At1g48200 (At1g48200) in Arabidopsis thaliana

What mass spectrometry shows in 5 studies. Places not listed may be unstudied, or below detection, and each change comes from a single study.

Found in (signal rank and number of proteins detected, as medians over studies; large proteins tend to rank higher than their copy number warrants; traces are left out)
* whole plant	no. 3500 of 10000 (1 study)
* cell suspension culture	no. 3000 of 4800 (1 study)

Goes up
* leaves of mature rosette of Arabidopsis thaliana; ciaf1-1 mutant vs wild type Col-0: 1.6× (n=2)
* Arabidopsis thaliana cell suspension cultures; light-grown vs dark-grown: 1.6× (n=4)

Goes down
* whole seedlings of Arabidopsis thaliana Col-0 grown 3 days in the dark; 72 h white light vs 0 h (etiolated): 6× (n=3)
* Arabidopsis thaliana Col-0 plants; nitrogen starvation vs control with nitrogen: 2.2× (n=4)
* Arabidopsis thaliana plants; carbon starvation vs control with carbon, in atg5 knockout: 3.9× (n=4)
* Arabidopsis thaliana plants; nitrogen starvation vs control with nitrogen, in atg7 knockout: 2.5× (n=4)
* Arabidopsis thaliana plants; carbon starvation vs control with carbon, in atg8 nine-gene mutant: 2.8× (n=4)
* Arabidopsis thaliana plants; nitrogen starvation vs control with nitrogen, in atg8 nine-gene mutant: 3.1× (n=4)